## Zea mays Heat shock protein 90-6 mitochondrial (LOC103629136)

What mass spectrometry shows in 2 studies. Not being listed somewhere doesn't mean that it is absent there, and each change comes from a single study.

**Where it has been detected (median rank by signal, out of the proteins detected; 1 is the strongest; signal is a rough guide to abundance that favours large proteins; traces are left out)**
• root  rank 1300 of 2200 (1 study)

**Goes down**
• PEG osmotic stress vs control in tolerant line — leaves of popcorn maize seedlings of the osmotic-tolerant inbred line 1824-2 — quantified only in Tolerant control (n=3)
• PEG osmotic stress vs control in sensitive line — leaves of popcorn maize seedlings of the osmotic-sensitive inbred line 1877-3 — quantified only in Sensitive control (n=3)